# Danio rerio gng7, Guanine nucleotide-binding protein subunit gamma

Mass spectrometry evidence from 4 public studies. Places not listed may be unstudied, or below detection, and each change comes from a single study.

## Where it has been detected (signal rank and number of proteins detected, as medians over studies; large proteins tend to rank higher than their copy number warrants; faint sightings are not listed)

atrium	#1000 of 5300 (1 study)
ventricle	#1500 of 5000 (1 study)
eye	#1200 of 2700 (1 study)
larva	#2500 of 6000 (1 study)
larval trunk	#3500 of 5700 (1 study)